## Adult day 5 versus day 1 single Caenorhabditis elegans hermaphrodites [1-322 of 966]

This comparison sets individual wild-type hermaphrodites at day 5 of adulthood, around when self-sperm is exhausted and egg laying winds down, against other individuals at day 1. Each worm was lysed whole and analysed by label-free proteomics.

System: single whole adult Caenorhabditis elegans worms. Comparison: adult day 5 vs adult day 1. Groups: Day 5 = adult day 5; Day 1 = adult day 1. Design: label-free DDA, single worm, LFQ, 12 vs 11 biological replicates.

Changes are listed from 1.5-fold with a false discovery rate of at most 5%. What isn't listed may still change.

Of 2347 proteins tested, 552 were higher and 414 lower in “Day 5” than in “Day 1”.

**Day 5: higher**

| gene name | protein | factor | replicates agreeing |
| --- | --- | --- | --- |
| gst-24 | Glutathione S-Transferase | 110× | 12/12 |
| far-3 | Fatty Acid/Retinol binding protein | 100× | 12/12 |
| CELE_W05H9.1 | Lysosome-Related Organelle protein | 47× | 12/12 |
| pud-2.1 | Protein Up-regulated in Daf-2(Gf) | 46× | 12/12 |
| tep-1 | TEP (ThiolEster containing Protein) | 42× | 12/12 |
| CELE_E04F6.9 | Periplasmic protein | 38× | 12/12 |
| skpo-1 | Peroxidase skpo-1 | 33× | 12/12 |
| ule-1 | Uterine Lumin Expressed/locailized | 33× | 12/12 |
| CELE_E04F6.8 | Cuticle protein | 33× | 12/12 |
| CELE_Y53H1B.2 | Slit-like 3 protein | 32× | 12/12 |
| vit-5 | Vitellogenin-5 | 32× | 12/12 |
| C42D4.1 | DUF148 domain-containing protein | 31× | 12/12 |
| CELE_ZK105.1 | DUF19 domain-containing protein | 29× | 12/12 |
| cyp-14a5 | CYtochrome P450 family | 28× | 12/12 |
| ttr-16 | Transthyretin-like protein 16 | 26× | 12/12 |
| CELE_D1086.3 | DUF19 domain-containing protein | 26× | 12/12 |
| cht-3 | Chitinase-like protein C25A8.4 | 26× | 12/12 |
| ttr-6 | TransThyretin-Related family domain | 26× | 12/12 |
| C08F11.12/Y45F10C.2 | UPF0375 protein C08F11.12 | 24× | 12/12 |
| CELE_Y62H9A.5 | Conserved secreted protein | 23× | 12/12 |
| perm-4 | PERMeable eggshell | 23× | 12/12 |
| far-6 | Fatty Acid/Retinol binding protein | 22× | 12/12 |
| cpi-1 | Cystatin cpi-1 | 22× | 12/12 |
| CELE_F48E3.4 | Peptidase S1 domain-containing protein | 20× | 12/12 |
| tbh-1 | Tyramine beta-hydroxylase | 19× | 12/12 |
| perm-2 | PERMeable eggshell | 19× | 12/12 |
| B0513.4 | Transposase | 17× | 12/12 |
| CELE_Y62H9A.3 | Candidate secreted effector protein | 16× | 12/12 |
| C39D10.7 | Chitin-binding type-2 domain-containing protein | 16× | 12/12 |
| vit-2 | Vitellogenin-2 | 15× | 12/12 |
| vit-4 | Vitellogenin-4 | 15× | 12/12 |
| ttr-25 | TransThyretin-Related family domain | 14× | 12/12 |
| ule-5 | Uterine Lumin Expressed/locailized | 14× | 12/12 |
| vit-3 | Vitellogenin-3 | 13× | 12/12 |
| ttr-41 | TransThyretin-Related family domain | 13× | 12/12 |
| vit-6 | Vitellogenin-6 | 12× | 12/12 |
| C39E9.8 | DUF19 domain-containing protein | 11× | 12/12 |
| clec-1 | C-type lectin domain-containing protein | 11× | 12/12 |
| cle-1 | CLE-1C protein | 9.9× | 12/12 |
| lys-7 | Lysozyme-like protein 7 | 9.6× | 12/12 |
| C08A9.10 | DUF19 domain-containing protein | 9.3× | 12/12 |
| CELE_Y37D8A.19 | Secreted protein | 9.3× | 12/12 |
| ugt-29 | Glucuronosyltransferase | 9.1× | 12/12 |
| spp-10 | SaPosin-like Protein family | 9.1× | 12/12 |
| F08B12.4 | Uncharacterized protein F08B12.4 | 9× | 12/12 |
| ddo-3 | D-aspartate oxidase 3 | 8.9× | 12/12 |
| lbp-2 | Fatty acid-binding protein homolog 2 | 8.8× | 12/12 |
| lgmn-1 | Legumain | 8.6× | 12/12 |
| pho-14 | Intestinal acid PHOsphatase | 8.6× | 12/12 |
| CELE_F55B11.4 | UPAR/Ly6 domain-containing protein | 8.5× | 12/12 |
| CELE_F25E2.2 | Abnormal cell migration protein 18-like fibronectin type I domain-containing protein | 8.4× | 12/12 |
| CELE_Y62H9A.4 | DUF4362 domain-containing protein | 8.4× | 12/12 |
| ttr-51 | TransThyretin-Related family domain | 8.4× | 12/12 |
| hsp-43 | SHSP domain-containing protein | 8.3× | 12/12 |
| CELE_Y57G11B.5 | DUF19 domain-containing protein | 8.2× | 12/12 |
| heh-1 | Putative protein heh-1 | 8.2× | 12/12 |
| pud-3 | 5C820 | 8.1× | 12/12 |
| sip-1 | Stress-induced protein 1 | 8.1× | 12/12 |
| CELE_F40F8.5 | Filaggrin-like | 8× | 12/12 |
| CELE_W01F3.2 | Uncharacterized protein | 8× | 12/12 |
| asp-4 | Aspartic protease 4 | 7.7× | 12/12 |
| ttr-24 | TransThyretin-Related family domain | 7.2× | 12/12 |
| acp-6 | ACid Phosphatase family | 7.2× | 12/12 |
| ttr-5 | Transthyretin-like protein 5 | 7.2× | 12/12 |
| aagr-2 | P-type domain-containing protein | 7× | 12/12 |
| nas-11 | Zinc metalloproteinase nas-11 | 6.9× | 12/12 |
| ZC412.3 | Uncharacterized protein ZC412.3 | 6.8× | 12/12 |
| tyr-4 | TYRosinase | 6.8× | 12/12 |
| CELE_Y105C5A.8 | DUF19 domain-containing protein | 6.8× | 12/12 |
| Y52B11A.8 | Phospholipase A2-like protein Y52B11A.8 | 6.8× | 12/12 |
| tag-225 | Putative metalloproteinase inhibitor tag-225 | 6.7× | 12/12 |
| col-184 | Col_cuticle_N domain-containing protein | 6.6× | 12/12 |
| pud-1.2 | PUD1_2 domain-containing protein | 6.6× | 12/12 |
| ttr-45 | TransThyretin-Related family domain | 6.6× | 12/12 |
| ttr-35 | TransThyretin-Related family domain | 6.4× | 12/12 |
| Y37D8A.2 | Putative phospholipase B-like 1 | 6.3× | 12/12 |
| ttr-47 | TransThyretin-Related family domain | 6.3× | 12/12 |
| ttr-46 | Transthyretin-like protein 46 | 6.3× | 12/12 |
| ttr-15 | Transthyretin-like protein 15 | 6.3× | 12/12 |
| CELE_Y32F6A.5 | Retinoid-inducible serine carboxypeptidase | 6.2× | 12/12 |
| F37H8.5 | GILT-like protein F37H8.5 | 6.1× | 12/12 |
| CELE_T28A11.2 | DUF19 domain-containing protein | 6.1× | 12/12 |
| F37C4.5 | Protein F37C4.5 | 6× | 12/12 |
| vit-1 | Vitellogenin-1 | 5.7× | 12/12 |
| ttr-36 | TransThyretin-Related family domain | 5.6× | 12/12 |
| CELE_ZK813.3 | FIP (Fungus-Induced Protein) Related | 5.6× | 12/12 |
| ugt-31 | Glucuronosyltransferase | 5.6× | 12/12 |
| msa-1 | Microfilaria Surface-Associated protein | 5.4× | 12/12 |
| lfi-1 | Lin-5 (Five) Interacting protein | 5.4× | 12/12 |
| hex-1 | Beta-hexosaminidase A | 5.3× | 12/12 |
| CELE_ZK856.7 | Secreted protein | 5.2× | 12/12 |
| kynu-1 | Kynureninase | 5.2× | 12/12 |
| fip-5 | Fungus-Induced Protein | 5.2× | 12/12 |
| col-8 | Cuticle collagen 8 | 5.2× | 12/12 |
| pqn-24 | Prion-like-(Q/N-rich)-domain-bearing protein | 5.1× | 12/12 |
| lec-8 | Probable galaptin lec-8 | 5× | 12/12 |
| ugt-26 | UDP-glucuronosyltransferase | 5× | 12/12 |
| cpr-6 | Cathepsin B-like cysteine proteinase 6 | 5× | 12/12 |
| ule-2 | Uterine Lumin Expressed/locailized | 5× | 12/12 |
| lbp-1 | Fatty acid-binding protein homolog 1 | 4.9× | 12/12 |
| C46C2.5 | DUF19 domain-containing protein | 4.9× | 12/12 |
| ule-3 | Uterine Lumin Expressed/locailized | 4.9× | 12/12 |
| C17F4.7 | MD-2-related lipid-recognition domain-containing protein | 4.8× | 12/12 |
| CELE_D1054.10 | DUF1525 domain-containing protein | 4.8× | 12/12 |
| ule-4 | UPF0375 protein ule-4 | 4.5× | 12/12 |
| valv-1 | LIM zinc-binding domain-containing protein | 4.5× | 12/12 |
| glb-1 | Globin-like protein | 4.4× | 12/12 |
| cpi-2 | Cystatin cpi-2 | 4.3× | 12/12 |
| ttr-44 | TransThyretin-Related family domain | 4.3× | 12/12 |
| ccg-1 | Conserved Cysteine/Glycine domain protein | 4.3× | 12/12 |
| B0403.3 | Uncharacterized protein B0403.3 | 4.3× | 12/12 |
| far-2 | Fatty-acid and retinol-binding protein 2 | 4.3× | 12/12 |
| T03F6.3 | Glucosamine-6-phosphate deaminase | 4.2× | 12/12 |
| ptps-1 | Putative 6-pyruvoyl tetrahydrobiopterin synthase | 4.2× | 12/12 |
| cpl-1 | Cathepsin L-like | 4.2× | 12/12 |
| cbl-1 | Gamma-cystathionase | 4.2× | 12/12 |
| alh-10 | Aldedh domain-containing protein | 4.1× | 12/12 |
| irg-3 | Infection Response protein | 4.1× | 12/12 |
| CELE_K11D12.7 | BPTI/Kunitz inhibitor domain-containing protein | 4.1× | 12/12 |
| sma-1 | Spectrin beta chain | 4.1× | 12/12 |
| CELE_F25B4.8 | CENP-V/GFA domain-containing protein | 4× | 12/12 |
| CELE_Y50D4B.4 | PAW domain-containing protein | 4× | 12/12 |
| comt-3 | Catechol-O-MethylTransferase family | 4× | 12/12 |
| nrf-5 | Nose resistant to fluoxetine protein 5 | 4× | 12/12 |
| CELE_Y105C5B.5 | DUF4440 domain-containing protein | 3.9× | 12/12 |
| adh-1 | Alcohol dehydrogenase 1 | 3.9× | 12/12 |
| lbp-3 | Fatty acid-binding protein homolog 3 | 3.9× | 12/12 |
| gst-4 | Glutathione S-transferase 4 | 3.9× | 12/12 |
| ttr-2 | Transthyretin-like protein 2 | 3.9× | 12/12 |
| CELE_F52E4.5 | Fucose-specific lectin | 3.8× | 12/12 |
| CELE_F20D1.3 | Protein Skeletor | 3.8× | 12/12 |
| grd-5 | Ground-like domain-containing protein | 3.7× | 12/12 |
| R05D3.9/R05D3.10 | Uncharacterized protein R05D3.9 | 3.6× | 12/12 |
| lec-9 | Galectin | 3.6× | 12/12 |
| glt-1 | Excitatory amino acid transporter | 3.6× | 12/12 |

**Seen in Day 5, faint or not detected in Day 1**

| gene | protein name | replicates detected |
| --- | --- | --- |
| trpp-3 | Trafficking protein particle complex subunit 3 homolog | 10/12 |
| CELE_Y71H2B.4 | Lipoprotein | 12/12 |
| col-181 | Col_cuticle_N domain-containing protein | 11/12 |
| C10G8.4 | TIL domain-containing protein | 12/12 |
| ttr-17 | TransThyretin-Related family domain | 11/12 |
| CELE_Y82E9BR.18 | Nuclear export mediator factor NEMF | 10/12 |
| C27B7.9 | INSulin related | 12/12 |
| rme-8 | J domain-containing protein | 12/12 |
| ifa-3 | Intermediate filament protein ifa-3 | 10/12 |
| rpl-29 | 60S ribosomal protein L29 | 10/12 |
| prp-6 | PRP6 homolog | 11/12 |
| ttr-26 | TransThyretin-Related family domain | 12/12 |
| clec-146 | C-type lectin domain-containing protein | 12/12 |
| spp-15 | Saposin B-type domain-containing protein | 12/12 |
| let-418 | Protein let-418 | 11/12 |
| CELE_ZK970.7 | DUF148 domain-containing protein | 12/12 |
| sysm-1 | SYstemic Stress signaling Mediator | 12/12 |
| W09C3.4 | Probable DNA-directed RNA polymerase III subunit RPC6 | 12/12 |
| CELE_F47G3.4 | TIL domain-containing protein | 12/12 |
| srp-1 | SERPIN domain-containing protein | 12/12 |
| dod-23 | Downstream Of DAF-16 (Regulated by DAF-16) | 12/12 |
| fgt-1 | Facilitated glucose transporter protein 1 | 12/12 |
| CELE_T24B8.3 | Prothymosin alpha | 11/12 |
| nape-2 | N-acyl-phosphatidylethanolamine-hydrolyzing phospholipase D 2 | 12/12 |
| C04H5.7 | Toxin | 12/12 |
| inx-8 | Innexin-8 | 12/12 |
| dhp-2 | Dihydropyrimidinase 2 | 12/12 |
| ttr-33 | Transthyretin-like protein 33 | 12/12 |
| thn-2 | THaumatiN family | 12/12 |
| col-122 | Col_cuticle_N domain-containing protein | 12/12 |
| CELE_T20D4.7 | Thioredoxin domain-containing protein | 12/12 |
| C25E10.8 | TIL domain-containing protein | 12/12 |
| CELE_F35E12.6 | CUB_2 domain-containing protein | 12/12 |
| emr-1 | Emerin homolog 1 | 10/12 |
| comt-4 | Catechol-O-MethylTransferase family | 11/12 |
| tnt-4 | TropoNin T | 12/12 |

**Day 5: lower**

| gene name | name | factor | replicates agreeing |
| --- | --- | --- | --- |
| acdh-1 | Acyl CoA DeHydrogenase | 14× | 12/12 |
| fat-1 | Omega-3 fatty acid desaturase fat-1 | 8.1× | 11/11 |
| nsph-3.2 | Nematode Specific Peptide family | 7.8× | 10/10 |
| nola-3 | Putative H/ACA ribonucleoprotein complex subunit 3 | 7× | 12/12 |
| bcat-1 | Branched-chain-amino-acid aminotransferase, cytosolic | 6.3× | 12/12 |
| rpl-28 | Large ribosomal subunit protein eL28 | 5.5× | 12/12 |
| rpl-24 | Large ribosomal subunit protein eL24 | 5.4× | 12/12 |
| cpr-5 | Cathepsin B-like cysteine proteinase 5 | 5.4× | 12/12 |
| dkc-1 | Putative H/ACA ribonucleoprotein complex subunit 4 | 5.3× | 12/12 |
| rpl-14 | 60S ribosomal protein L14 | 5.2× | 12/12 |
| pmt-1 | Phosphoethanolamine N-methyltransferase 1 | 5.1× | 12/12 |
| pmp-5 | ABC transmembrane type-1 domain-containing protein | 5× | 12/12 |
| clu-1 | Clustered mitochondria protein homolog | 4.9× | 12/12 |
| ssp-34 | Sperm-specific class P protein 34 | 4.8× | 3/3 |
| exos-1 | Exosome complex component CSL4 homolog | 4.7× | 7/7 |
| rpl-18 | Large ribosomal subunit protein eL18 | 4.7× | 12/12 |
| nlp-24 | Neuropeptide-Like Protein | 4.7× | 12/12 |
| rpl-11.1 | Large ribosomal subunit protein uL5A | 4.7× | 5/5 |
| hil-5 | Histone H1.5 | 4.5× | 10/10 |
| CELE_Y59E9AR.1 | Major sperm protein | 4.5× | 12/12 |
| alh-13 | Probable delta-1-pyrroline-5-carboxylate synthase | 4.4× | 12/12 |
| rps-7 | Small ribosomal subunit protein eS7 | 4.4× | 12/12 |
| rpl-12 | Large ribosomal subunit protein uL11 | 4.4× | 12/12 |
| rpl-35 | Large ribosomal subunit protein uL29 | 4.3× | 12/12 |
| rpl-36 | Large ribosomal subunit protein eL36 | 4.2× | 12/12 |
| gsp-4 | Serine/threonine-protein phosphatase PP1-delta | 4.1× | 3/3 |
| rpl-34 | 60S ribosomal protein L34 | 4× | 12/12 |
| rpl-38 | Large ribosomal subunit protein eL38 | 4× | 12/12 |
| his-74 | Histone H3.3-like type 2 | 4× | 12/12 |
| mthf-1 | Probable methylenetetrahydrofolate reductase (NADPH) | 3.9× | 12/12 |
| ctsa-2 | Carboxypeptidase | 3.9× | 12/12 |
| rpl-7A | Large ribosomal subunit protein eL8 | 3.9× | 12/12 |
| ssp-9 | Sperm-specific class P protein 9/11 | 3.8× | 12/12 |
| rpl-23A.1 | Large ribosomal subunit protein uL23A | 3.8× | 12/12 |
| sec-61.G | Protein transport protein Sec61 subunit gamma | 3.8× | 8/8 |
| rpl-18A | Large ribosomal subunit protein eL20 | 3.7× | 12/12 |
| sur-5 | Acetoacetyl-CoA synthetase | 3.7× | 12/12 |
| rps-16 | Small ribosomal subunit protein uS9 | 3.7× | 12/12 |
| rpl-23A.2 | Large ribosomal subunit protein uL23B | 3.7× | 12/12 |
| C16C10.8 | Uncharacterized protein C16C10.8 | 3.7× | 12/12 |
| CELE_F41E6.12 | DUF19 domain-containing protein | 3.6× | 12/12 |
| txdc-12.1 | Thioredoxin domain-containing protein | 3.5× | 12/12 |
| lys-4 | LYSozyme | 3.5× | 12/12 |
| ugt-49 | UDP-glucuronosyltransferase | 3.5× | 12/12 |
| rps-23 | Small ribosomal subunit protein uS12 | 3.5× | 12/12 |
| rpl-10L | Large ribosomal subunit protein uL16 | 3.4× | 12/12 |
| rpl-36A | Large ribosomal subunit protein eL42 | 3.4× | 12/12 |
| rps-15 | Small ribosomal subunit protein uS19 | 3.4× | 12/12 |
| CELE_Y37E3.8 | 60S ribosomal protein L27a | 3.4× | 12/12 |
| rpl-37A | Large ribosomal subunit protein eL43 | 3.3× | 12/12 |
| rps-18 | 40S ribosomal protein S18 | 3.3× | 12/12 |
| rps-22 | Ribosomal Protein, Small subunit | 3.3× | 12/12 |
| rpl-27 | Large ribosomal subunit protein eL27 | 3.3× | 12/12 |
| rps-10 | S10_plectin domain-containing protein | 3.3× | 12/12 |
| Y48A6B.3 | Putative H/ACA ribonucleoprotein complex subunit 2-like protein | 3.3× | 12/12 |
| rpl-13A | Large ribosomal subunit protein uL13 | 3.3× | 12/12 |
| rpl-31 | Large ribosomal subunit protein eL31 | 3.3× | 12/12 |
| rpl-5 | Large ribosomal subunit protein uL18 | 3.3× | 12/12 |
| fat-2 | Delta(12) fatty acid desaturase fat-2 | 3.3× | 12/12 |
| nst-1 | Guanine nucleotide-binding protein-like 3 homolog | 3.2× | 12/12 |
| msd-2 | MSP domain-containing protein | 3.2× | 11/11 |
| rpl-11.2 | Large ribosomal subunit protein uL5B | 3.2× | 12/12 |
| rpl-8 | Large ribosomal subunit protein uL2 | 3.2× | 12/12 |
| rpl-13 | Large ribosomal subunit protein eL13 | 3.2× | 12/12 |
| rpl-6 | Large ribosomal subunit protein eL6 | 3.2× | 12/12 |
| rpl-7 | Large ribosomal subunit protein uL30 | 3.2× | 12/12 |
| sams-4 | Probable S-adenosylmethionine synthase 4 | 3.1× | 12/12 |
| rps-14 | Small ribosomal subunit protein uS11 | 3.1× | 12/12 |
| rpl-30 | 60S ribosomal protein L30 | 3.1× | 12/12 |
| rps-20 | 40S ribosomal protein S20 | 3.1× | 12/12 |
| rps-4 | Small ribosomal subunit protein eS4 | 3.1× | 12/12 |
| tram-1 | Translocating chain-associated membrane protein | 3.1× | 10/10 |
| nsph-4.2 | Nematode Specific Peptide family | 3.1× | 12/12 |
| hil-4 | Histone H1.4 | 3.1× | 9/9 |
| rpl-17 | Large ribosomal subunit protein uL22 | 3.1× | 12/12 |
| fkb-5 | Peptidylprolyl isomerase | 3.1× | 12/12 |
| rpl-3 | Large ribosomal subunit protein uL3 | 3.1× | 12/12 |
| rps-9 | Small ribosomal subunit protein uS4 | 3.1× | 12/12 |
| rpl-4 | Large ribosomal subunit protein uL4 | 3.1× | 12/12 |
| rpl-35A | Large ribosomal subunit protein eL33 | 3.1× | 12/12 |
| CELE_ZK180.6 | Prion-like-(Q/N-rich)-domain-bearing protein | 3× | 6/6 |
| rps-26 | Small ribosomal subunit protein eS26 | 3× | 12/12 |
| rpa-2 | RPA_C domain-containing protein | 3× | 8/8 |
| rps-30 | 40S ribosomal protein S30 | 3× | 12/12 |
| pcp-1 | Putative serine protease pcp-1 | 3× | 6/6 |
| rpl-21 | Large ribosomal subunit protein eL21 | 3× | 12/12 |
| rps-11 | 40S ribosomal protein S11 | 3× | 12/12 |
| rpl-9 | Large ribosomal subunit protein uL6 | 3× | 12/12 |
| rps-3A | Small ribosomal subunit protein eS1 | 3× | 12/12 |
| rplp-2.1 | Large ribosomal subunit protein P2 | 3× | 12/12 |
| rpl-19 | Large ribosomal subunit protein eL19 | 3× | 12/12 |
| rpl-10a | Large ribosomal subunit protein uL1 | 2.9× | 12/12 |
| Y75B8A.31 | FAM172 family protein homolog Y75B8A.31 | 2.9× | 12/12 |
| CELE_Y38H8A.3 | Protein kinase domain-containing protein | 2.9× | 7/7 |
| rps-6 | Small ribosomal subunit protein eS6 | 2.9× | 12/12 |
| Y45F10C.4 | UPF0375 protein Y45F10C.4 | 2.9× | 12/12 |
| rps-3 | Small ribosomal subunit protein uS3 | 2.9× | 12/12 |
| rps-8 | Small ribosomal subunit protein eS8 | 2.9× | 12/12 |
| CELE_Y47G6A.15 | DUF148 domain-containing protein | 2.9× | 12/12 |
| rpl-22 | Large ribosomal subunit protein eL22 | 2.8× | 12/12 |
| rpl-32 | 60S ribosomal protein L32 | 2.8× | 12/12 |
| immt-2 | MICOS complex subunit MIC60-2 | 2.8× | 11/11 |
| rps-13 | Small ribosomal subunit protein uS15 | 2.8× | 12/12 |
| rpl-26 | Large ribosomal subunit protein uL24 | 2.8× | 12/12 |
| aagr-4 | Gal_mutarotas_2 domain-containing protein | 2.8× | 11/11 |
| rpl-15 | Large ribosomal subunit protein eL15 | 2.7× | 12/12 |
| ost-1 | SPARC | 2.7× | 12/12 |
| asb-1 | ATP synthase F(0) complex subunit B1, mitochondrial | 2.7× | 12/12 |
| rps-19 | Small ribosomal subunit protein eS19 | 2.7× | 12/12 |
| CELE_ZK6.11 | CUB_2 domain-containing protein | 2.7× | 12/12 |
| pdi-2 | Protein disulfide-isomerase 2 | 2.7× | 12/12 |
| ssp-35 | MSP domain-containing protein | 2.7× | 2/2 |
| rps-12 | Small ribosomal subunit protein eS12 | 2.7× | 12/12 |
| nog-1 | Nucleolar GTP-binding protein 1 | 2.6× | 12/12 |
| metl-18 | MEthylTransferase Like | 2.6× | 7/8 |
| pqn-53 | Prion-like-(Q/N-rich)-domain-bearing protein | 2.6× | 10/10 |
| rps-28 | Small ribosomal subunit protein eS28 | 2.6× | 12/12 |
| rps-0 | Small ribosomal subunit protein uS2 | 2.6× | 12/12 |
| rps-5 | Small ribosomal subunit protein uS7 | 2.6× | 12/12 |
| rmd-3 | Regulator of Microtubule Dynamics | 2.6× | 6/6 |
| his-11/his-4/his-48/… | Histone H2B 1 | 2.6× | 12/12 |
| prmt-1 | Protein arginine N-methyltransferase 1 | 2.6× | 12/12 |
| nsph-3.1 | Nematode Specific Peptide family | 2.6× | 12/12 |
| aly-3 | FoP_duplication domain-containing protein | 2.6× | 10/10 |
| tnc-2 | Troponin C, isoform 2 | 2.6× | 12/12 |
| rpl-23 | Large ribosomal subunit protein uL14 | 2.6× | 12/12 |
| F27D4.4 | Zinc finger CCCH domain-containing protein 15 homolog | 2.6× | 11/11 |
| CELE_F53F4.11 | Ribosomal L1 domain-containing protein | 2.6× | 12/12 |
| rps-2 | Small ribosomal subunit protein uS5 | 2.6× | 12/12 |
| asg-1 | Probable ATP synthase subunit g 1, mitochondrial | 2.6× | 12/12 |
| CELE_F29B9.11 | Cytochrome c oxidase polypeptide VIIc | 2.5× | 11/12 |
| garr-1 | Probable H/ACA ribonucleoprotein complex subunit 1-like protein | 2.5× | 12/12 |
| vig-1 | HABP4_PAI-RBP1 domain-containing protein | 2.5× | 12/12 |
| grl-16 | Ground-like domain-containing protein | 2.5× | 11/11 |
| rplp-0 | Large ribosomal subunit protein uL10 | 2.5× | 12/12 |

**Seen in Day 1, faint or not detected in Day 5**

| gene | protein name | replicates detected |
| --- | --- | --- |
| col-92 | Col_cuticle_N domain-containing protein | 11/11 |
| col-159 | Col_cuticle_N domain-containing protein | 11/11 |
| fat-6 | Delta(9)-fatty-acid desaturase fat-6 | 11/11 |
| CELE_F08F3.4 | Epimerase domain-containing protein | 11/11 |
| ssp-10/ssp-19 | Sperm-specific class P protein 10 | 11/11 |
| CELE_E01G4.6 | CPG4 domain-containing protein | 11/11 |
| CELE_F53B6.4 | Major sperm protein | 11/11 |
| C39B5.5 | Cystatin | 11/11 |
| rml-3 | L-RhaMnose biosynthetic pathway | 10/11 |
| sams-3 | Probable S-adenosylmethionine synthase 3 | 10/11 |
| txdc-9 | Thioredoxin domain-containing protein 9 | 11/11 |
| rpac-19 | Probable DNA-directed RNA polymerases I and III subunit RPAC2 | 9/11 |
| lpd-8 | NFU1 iron-sulfur cluster scaffold homolog, mitochondrial | 10/11 |
| rhr-1 | Ammonium_transp domain-containing protein | 11/11 |
| CELE_F10E7.6 | Uncharacterized protein | 9/11 |
| CELE_Y16B4A.2 | Carboxypeptidase | 11/11 |

Sperm proteins (major sperm protein and sperm-specific class P proteins) fall or go undetected by day 5, in line with the hermaphrodite using up its self-sperm. Most ribosomal proteins, histones and the nucleolar H/ACA RNP components dkc-1 and nola-3 decline, while secreted lipid-binding and transthyretin-related proteins and vitellogenin-5 rise.